# WD domain, G-beta repeat-containing protein (TGGT1_228100) in Toxoplasma gondii

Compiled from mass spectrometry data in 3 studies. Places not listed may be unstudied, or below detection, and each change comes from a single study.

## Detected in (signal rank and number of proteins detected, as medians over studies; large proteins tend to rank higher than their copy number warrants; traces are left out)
* tachyzoites; #1500 of 4800 (2 studies, 1400 to 1600)
* cultured cells; #1800 of 2600 (1 study)

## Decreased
* iron depletion (deferoxamine) vs control, in Toxoplasma gondii GT1 tachyzoites purified from infected human foreskin fibroblast cultures: 1.5× (n=3)